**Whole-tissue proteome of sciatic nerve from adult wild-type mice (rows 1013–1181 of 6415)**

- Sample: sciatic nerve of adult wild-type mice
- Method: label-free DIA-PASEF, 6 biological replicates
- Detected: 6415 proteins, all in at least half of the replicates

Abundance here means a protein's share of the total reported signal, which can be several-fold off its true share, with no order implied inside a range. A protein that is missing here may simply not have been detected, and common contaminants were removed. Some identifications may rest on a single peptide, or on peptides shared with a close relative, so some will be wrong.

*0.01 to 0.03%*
{"gene": "Aak1", "accession": "Q3UHJ0", "protein": "AP2-associated protein kinase 1"}
{"gene": "Acaa1a", "accession": "Q921H8", "protein": "3-ketoacyl-CoA thiolase A, peroxisomal"}
{"gene": "Actr3", "accession": "Q99JY9", "protein": "Actin-related protein 3"}
{"gene": "Acyp1", "accession": "P56376", "protein": "Acylphosphatase-1"}
{"gene": "Add2", "accession": "Q9QYB8", "protein": "Beta-adducin"}
{"gene": "Adipoq", "accession": "Q60994", "protein": "Adiponectin"}
{"gene": "Ado", "accession": "Q6PDY2", "protein": "2-aminoethanethiol dioxygenase"}
{"gene": "Adsl", "accession": "P54822", "protein": "Adenylosuccinate lyase"}
{"gene": "Akr1e2", "accession": "Q9DCT1", "protein": "1,5-anhydro-D-fructose reductase"}
{"gene": "Aldoc", "accession": "P05063", "protein": "Fructose-bisphosphate aldolase C"}
{"gene": "Anp32a", "accession": "O35381", "protein": "Acidic leucine-rich nuclear phosphoprotein 32 family member A"}
{"gene": "Aoc3", "accession": "O70423", "protein": "Amine oxidase [copper-containing] 3"}
{"gene": "Arhgap26", "accession": "Q6ZQ82", "protein": "Rho GTPase-activating protein 26"}
{"gene": "Arhgdib", "accession": "Q61599", "protein": "Rho GDP-dissociation inhibitor 2"}
{"gene": "Arl6ip5", "accession": "Q8R5J9", "protein": "PRA1 family protein 3"}
{"gene": "Arpc3", "accession": "Q9JM76", "protein": "Actin-related protein 2/3 complex subunit 3"}
{"gene": "Asl", "accession": "Q91YI0", "protein": "Argininosuccinate lyase"}
{"gene": "Atp6v1c1", "accession": "Q9Z1G3", "protein": "V-type proton ATPase subunit C 1"}
{"gene": "C4b", "accession": "P01029", "protein": "Complement C4-B"}
{"gene": "Camk2d", "accession": "Q6PHZ2", "protein": "Calcium/calmodulin-dependent protein kinase type II subunit delta"}
{"gene": "Camk2g", "accession": "Q923T9", "protein": "Calcium/calmodulin-dependent protein kinase type II subunit gamma"}
{"gene": "Capn5", "accession": "O08688", "protein": "Calpain-5"}
{"gene": "Cast", "accession": "P51125", "protein": "Calpastatin"}
{"gene": "Cd200", "accession": "O54901", "protein": "OX-2 membrane glycoprotein"}
{"gene": "Cdc37", "accession": "Q61081", "protein": "Hsp90 co-chaperone Cdc37"}
{"gene": "Cfb", "accession": "P04186", "protein": "Complement factor B"}
{"gene": "Chl1", "accession": "P70232", "protein": "Neural cell adhesion molecule L1-like protein"}
{"gene": "Chmp3", "accession": "Q9CQ10", "protein": "Charged multivesicular body protein 3"}
{"gene": "Ckap5", "accession": "A2AGT5", "protein": "Cytoskeleton-associated protein 5"}
{"gene": "Ckmt1", "accession": "P30275", "protein": "Creatine kinase U-type, mitochondrial"}
{"gene": "Clip2", "accession": "Q9Z0H8", "protein": "CAP-Gly domain-containing linker protein 2"}
{"gene": "Clptm1", "accession": "Q8VBZ3", "protein": "Putative lipid scramblase CLPTM1"}
{"gene": "Cltb", "accession": "Q6IRU5", "protein": "Clathrin light chain B"}
{"gene": "Cmpk2", "accession": "Q3U5Q7", "protein": "UMP-CMP kinase 2, mitochondrial"}
{"gene": "Cntn1", "accession": "P12960", "protein": "Contactin-1"}
{"gene": "Comp/Thbs4", "accession": "Q9R0G6", "protein": "Cartilage oligomeric matrix protein"}
{"gene": "Copb2", "accession": "O55029", "protein": "Coatomer subunit beta'"}
{"gene": "Cstb", "accession": "Q62426", "protein": "Cystatin-B"}
{"gene": "Ctnnal1", "accession": "O88327", "protein": "Alpha-catulin"}
{"gene": "Cyfip1/Cyfip2", "accession": "Q7TMB8", "protein": "Cytoplasmic FMR1-interacting protein 1"}
{"gene": "Ddx19a", "accession": "Q61655", "protein": "ATP-dependent RNA helicase DDX19A"}
{"gene": "Ddx3x/Ddx3y", "accession": "Q62167", "protein": "ATP-dependent RNA helicase DDX3X"}
{"gene": "Dffa", "accession": "O54786", "protein": "DNA fragmentation factor subunit alpha"}
{"gene": "Dmtn", "accession": "Q9WV69", "protein": "Dematin"}
{"gene": "Dnm1l", "accession": "Q8K1M6", "protein": "Dynamin-1-like protein"}
{"gene": "Dpp3", "accession": "Q99KK7", "protein": "Dipeptidyl peptidase 3"}
{"gene": "Dst", "accession": "Q91ZU6", "protein": "Dystonin"}
{"gene": "Dtna", "accession": "Q9D2N4", "protein": "Dystrobrevin alpha"}
{"gene": "Eef1b", "accession": "O70251", "protein": "Elongation factor 1-beta"}
{"gene": "Ehd3", "accession": "Q9QXY6", "protein": "EH domain-containing protein 3"}
{"gene": "Eif4h", "accession": "Q9WUK2", "protein": "Eukaryotic translation initiation factor 4H"}
{"gene": "Erg28", "accession": "Q9ERY9", "protein": "Ergosterol biosynthetic protein 28 homolog"}
{"gene": "F11r", "accession": "O88792", "protein": "Junctional adhesion molecule A"}
{"gene": "Fermt2", "accession": "Q8CIB5", "protein": "Fermitin family homolog 2"}
{"gene": "Fkbp4", "accession": "P30416", "protein": "Peptidyl-prolyl cis-trans isomerase FKBP4"}
{"gene": "Flnc", "accession": "Q8VHX6", "protein": "Filamin-C"}
{"gene": "Fmnl2", "accession": "A2APV2", "protein": "Formin-like protein 2"}
{"gene": "Gclm", "accession": "O09172", "protein": "Glutamate--cysteine ligase regulatory subunit"}
{"gene": "Gpd1l", "accession": "Q3ULJ0", "protein": "Glycerol-3-phosphate dehydrogenase 1-like protein"}
{"gene": "Gsta3/Gsta4", "accession": "P30115", "protein": "Glutathione S-transferase A3"}
{"gene": "Hnrnpl", "accession": "Q8R081", "protein": "Heterogeneous nuclear ribonucleoprotein L"}
{"gene": "Hspb8", "accession": "Q9JK92", "protein": "Heat shock protein beta-8"}
{"gene": "Iars2", "accession": "Q8BIJ6", "protein": "Isoleucine--tRNA ligase, mitochondrial"}
{"gene": "Inpp1", "accession": "P49442", "protein": "Inositol polyphosphate 1-phosphatase"}
{"gene": "Ipo5", "accession": "Q8BKC5", "protein": "Importin-5"}
{"gene": "Isg15", "accession": "Q64339", "protein": "Ubiquitin-like protein ISG15"}
{"gene": "Itih1", "accession": "Q61702", "protein": "Inter-alpha-trypsin inhibitor heavy chain H1"}
{"gene": "Kif5b", "accession": "Q61768", "protein": "Kinesin-1 heavy chain"}
{"gene": "Klc2", "accession": "O88448", "protein": "Kinesin light chain 2"}
{"gene": "Klhl40", "accession": "Q9D783", "protein": "Kelch-like protein 40"}
{"gene": "Lap3", "accession": "Q9CPY7", "protein": "Cytosol aminopeptidase"}
{"gene": "Lgi3", "accession": "Q8K406", "protein": "Leucine-rich repeat LGI family member 3"}
{"gene": "Mak", "accession": "Q04859", "protein": "Serine/threonine-protein kinase MAK"}
{"gene": "Maoa", "accession": "Q64133", "protein": "Amine oxidase [flavin-containing] A"}
{"gene": "Map7d2", "accession": "A2AG50", "protein": "MAP7 domain-containing protein 2"}
{"gene": "Mapre3", "accession": "Q6PER3", "protein": "Microtubule-associated protein RP/EB family member 3"}
{"gene": "Mcam", "accession": "Q8R2Y2", "protein": "Cell surface glycoprotein MUC18"}
{"gene": "Mgst1", "accession": "Q91VS7", "protein": "Microsomal glutathione S-transferase 1"}
{"gene": "Mical1", "accession": "Q8VDP3", "protein": "[F-actin]-monooxygenase MICAL1"}
{"gene": "Mif", "accession": "P34884", "protein": "Macrophage migration inhibitory factor"}
{"gene": "Mpp1", "accession": "P70290", "protein": "55 kDa erythrocyte membrane protein"}
{"gene": "Mras", "accession": "O08989", "protein": "Ras-related protein M-Ras"}
{"gene": "Mrpl11", "accession": "Q9CQF0", "protein": "Large ribosomal subunit protein uL11m"}
{"gene": "Mtarc2", "accession": "Q922Q1", "protein": "Mitochondrial amidoxime reducing component 2"}
{"gene": "Myh14", "accession": "Q6URW6", "protein": "Myosin-14"}
{"gene": "Myo5a", "accession": "Q99104", "protein": "Unconventional myosin-Va"}
{"gene": "Myof", "accession": "Q69ZN7", "protein": "Myoferlin"}
{"gene": "Myot", "accession": "Q9JIF9", "protein": "Myotilin"}
{"gene": "Naalad2", "accession": "Q9CZR2", "protein": "N-acetylated-alpha-linked acidic dipeptidase 2"}
{"gene": "Napb", "accession": "P28663", "protein": "Beta-soluble NSF attachment protein"}
{"gene": "NARS1", "accession": "NARS1", "protein": ""}
{"gene": "Ncl", "accession": "P09405", "protein": "Nucleolin"}
{"gene": "Ndrg2", "accession": "Q9QYG0", "protein": "Protein NDRG2"}
{"gene": "Ndufs2", "accession": "Q91WD5", "protein": "NADH dehydrogenase [ubiquinone] iron-sulfur protein 2, mitochondrial"}
{"gene": "Nfasc", "accession": "Q810U3", "protein": "Neurofascin"}
{"gene": "Nipsnap1", "accession": "O55125", "protein": "Protein NipSnap homolog 1"}
{"gene": "Nol3", "accession": "Q9D1X0", "protein": "Nucleolar protein 3"}
{"gene": "Nptn", "accession": "P97300", "protein": "Neuroplastin"}
{"gene": "Nqo1", "accession": "Q64669", "protein": "NAD(P)H dehydrogenase [quinone] 1"}
{"gene": "Osbpl1a", "accession": "Q91XL9", "protein": "Oxysterol-binding protein-related protein 1"}
{"gene": "Oxct1", "accession": "Q9D0K2", "protein": "Succinyl-CoA:3-ketoacid coenzyme A transferase 1, mitochondrial"}
{"gene": "P2rx7", "accession": "Q9Z1M0", "protein": "P2X purinoceptor 7"}
{"gene": "Pacsin2", "accession": "Q9WVE8", "protein": "Protein kinase C and casein kinase substrate in neurons protein 2"}
{"gene": "Pak2/Pak3", "accession": "Q8CIN4", "protein": "Serine/threonine-protein kinase PAK 2"}
{"gene": "Pcbp2", "accession": "Q61990", "protein": "Poly(rC)-binding protein 2"}
{"gene": "Pcyt2", "accession": "Q922E4", "protein": "Ethanolamine-phosphate cytidylyltransferase"}
{"gene": "Pdcd5", "accession": "P56812", "protein": "Programmed cell death protein 5"}
{"gene": "Pdlim4", "accession": "P70271", "protein": "PDZ and LIM domain protein 4"}
{"gene": "Pgm2l1", "accession": "Q8CAA7", "protein": "Glucose 1,6-bisphosphate synthase"}
{"gene": "Pgm5", "accession": "Q8BZF8", "protein": "Phosphoglucomutase-like protein 5"}
{"gene": "Phyhip/Phyhipl", "accession": "Q8K0S0", "protein": "Phytanoyl-CoA hydroxylase-interacting protein"}
{"gene": "Picalm", "accession": "Q7M6Y3", "protein": "Phosphatidylinositol-binding clathrin assembly protein"}
{"gene": "Pin1", "accession": "Q9QUR7", "protein": "Peptidyl-prolyl cis-trans isomerase NIMA-interacting 1"}
{"gene": "Plaat3", "accession": "Q8R3U1", "protein": "Phospholipase A and acyltransferase 3"}
{"gene": "Plpbp", "accession": "Q9Z2Y8", "protein": "Pyridoxal phosphate homeostasis protein"}
{"gene": "Plxna1", "accession": "P70206", "protein": "Plexin-A1"}
{"gene": "Plxnb2", "accession": "B2RXS4", "protein": "Plexin-B2"}
{"gene": "Ppm1a/Ppm1b", "accession": "P49443", "protein": "Protein phosphatase 1A"}
{"gene": "Prep", "accession": "Q9QUR6", "protein": "Prolyl endopeptidase"}
{"gene": "Prxl2a", "accession": "Q9CYH2", "protein": "Peroxiredoxin-like 2A"}
{"gene": "Psmb3", "accession": "Q9R1P1", "protein": "Proteasome subunit beta type-3"}
{"gene": "Psmd9", "accession": "Q9CR00", "protein": "26S proteasome non-ATPase regulatory subunit 9"}
{"gene": "Pxn", "accession": "Q8VI36", "protein": "Paxillin"}
{"gene": "Qki", "accession": "Q9QYS9", "protein": "KH domain-containing RNA-binding protein QKI"}
{"gene": "Rab13/Rab3a/Rab3b/…", "accession": "Q9DD03", "protein": "Ras-related protein Rab-13"}
{"gene": "Rab21", "accession": "P35282", "protein": "Ras-related protein Rab-21"}
{"gene": "Rab5b", "accession": "P61021", "protein": "Ras-related protein Rab-5B"}
{"gene": "Rab8b", "accession": "P61028", "protein": "Ras-related protein Rab-8B"}
{"gene": "Rbx1", "accession": "P62878", "protein": "E3 ubiquitin-protein ligase RBX1"}
{"gene": "Rcn3", "accession": "Q8BH97", "protein": "Reticulocalbin-3"}
{"gene": "Rpl13a", "accession": "P19253", "protein": "Large ribosomal subunit protein uL13"}
{"gene": "Rpl27a", "accession": "P14115", "protein": "Large ribosomal subunit protein uL15"}
{"gene": "Rpl3", "accession": "P27659", "protein": "Large ribosomal subunit protein uL3"}
{"gene": "Rpl34", "accession": "Q9D1R9", "protein": "Large ribosomal subunit protein eL34"}
{"gene": "Rpl35", "accession": "Q6ZWV7", "protein": "Large ribosomal subunit protein uL29"}
{"gene": "Rpl4", "accession": "Q9D8E6", "protein": "Large ribosomal subunit protein uL4"}
{"gene": "Rpl7a", "accession": "P12970", "protein": "Large ribosomal subunit protein eL8"}
{"gene": "Rpl8", "accession": "P62918", "protein": "Large ribosomal subunit protein uL2"}
{"gene": "Rpl9", "accession": "P51410", "protein": "Large ribosomal subunit protein uL6"}
{"gene": "Rplp1", "accession": "P47955", "protein": "Large ribosomal subunit protein P1"}
{"gene": "Rps11", "accession": "P62281", "protein": "Small ribosomal subunit protein uS17"}
{"gene": "Rps18", "accession": "P62270", "protein": "Small ribosomal subunit protein uS13"}
{"gene": "Rps21", "accession": "Q9CQR2", "protein": "Small ribosomal subunit protein eS21"}
{"gene": "RTRAF", "accession": "Q9CQE8", "protein": "RNA transcription, translation and transport factor protein"}
{"gene": "Serpina6", "accession": "Q06770", "protein": "Corticosteroid-binding globulin"}
{"gene": "Sft2d2", "accession": "Q8VD57", "protein": "Vesicle transport protein SFT2B"}
{"gene": "Sh3gl2", "accession": "Q62420", "protein": "Endophilin-A1"}
{"gene": "Slc9a3r1", "accession": "Slc9a3r1", "protein": ""}
{"gene": "Slk", "accession": "O54988", "protein": "STE20-like serine/threonine-protein kinase"}
{"gene": "Smap1", "accession": "Q91VZ6", "protein": "Stromal membrane-associated protein 1"}
{"gene": "Sorbs2", "accession": "Q3UTJ2", "protein": "Sorbin and SH3 domain-containing protein 2"}
{"gene": "Sorbs3", "accession": "Q9R1Z8", "protein": "Vinexin"}
{"gene": "Spart", "accession": "Q8R1X6", "protein": "Spartin"}
{"gene": "Strap", "accession": "Q9Z1Z2", "protein": "Serine-threonine kinase receptor-associated protein"}
{"gene": "Stx7", "accession": "O70439", "protein": "Syntaxin-7"}
{"gene": "Synj1", "accession": "Q8CHC4", "protein": "Synaptojanin-1"}
{"gene": "Tmod2", "accession": "Q9JKK7", "protein": "Tropomodulin-2"}
{"gene": "Tmx3", "accession": "Q8BXZ1", "protein": "Protein disulfide-isomerase TMX3"}
{"gene": "Tns3", "accession": "Q5SSZ5", "protein": "Tensin-3"}
{"gene": "Tom1l2", "accession": "Q5SRX1", "protein": "TOM1-like protein 2"}
{"gene": "Tomm34", "accession": "Q9CYG7", "protein": "Mitochondrial import receptor subunit TOM34"}
{"gene": "Ttll12", "accession": "Q3UDE2", "protein": "Tubulin--tyrosine ligase-like protein 12"}
{"gene": "Txndc17", "accession": "Q9CQM5", "protein": "Thioredoxin domain-containing protein 17"}
{"gene": "Uap1l1", "accession": "Q3TW96", "protein": "UDP-N-acetylhexosamine pyrophosphorylase-like protein 1"}
{"gene": "Ube2k", "accession": "P61087", "protein": "Ubiquitin-conjugating enzyme E2 K"}
{"gene": "Ubl3", "accession": "Q9Z2M6", "protein": "Ubiquitin-like protein 3"}
{"gene": "Uqcr10", "accession": "Q8R1I1", "protein": "Cytochrome b-c1 complex subunit 9"}
{"gene": "Vcpip1", "accession": "Q8CDG3", "protein": "Deubiquitinating protein VCPIP1"}
{"gene": "Yars1", "accession": "Q91WQ3", "protein": "Tyrosine--tRNA ligase, cytoplasmic"}